== BT_1008 (Xylanase) in Bacteroides thetaiotaomicron ==

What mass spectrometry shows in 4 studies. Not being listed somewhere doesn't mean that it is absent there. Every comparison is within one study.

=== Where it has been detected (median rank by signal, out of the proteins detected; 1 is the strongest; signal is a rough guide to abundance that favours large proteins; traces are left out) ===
• cultured cells (Bacteroides thetaiotaomicron with Agathobacter rectalis); #560 of 2000 (1 study)
• cultured cells; #920 of 2000 (3 studies, 840 to 1100)

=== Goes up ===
• egg-white protein vs yeast protein as sole carbon source [Bacteroides thetaiotaomicron VPI-5482 cultures in minimal medium]: 4.4x (n=4)
• co-culture with Agathobacter rectalis vs mono-culture [Bacteroides thetaiotaomicron grown anaerobically in mGAM medium]: 1.7x (n=4)
• BT1221 (G6PDH) deletion vs wild type [whole cells of Bacteroides thetaiotaomicron VPI-5482]: 3.9x (n=6)
• rokA (glucokinase) deletion vs wild type [whole cells of Bacteroides thetaiotaomicron VPI-5482]: 5.7x (n=5)
• rokA deletion in ppGpp0 background vs ppGpp0 alone [whole cells of Bacteroides thetaiotaomicron VPI-5482]: 3.8x (n=6)

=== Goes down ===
• ppGpp0 in rokA deletion vs rokA deletion alone [whole cells of Bacteroides thetaiotaomicron VPI-5482]: 1.9x (n=5)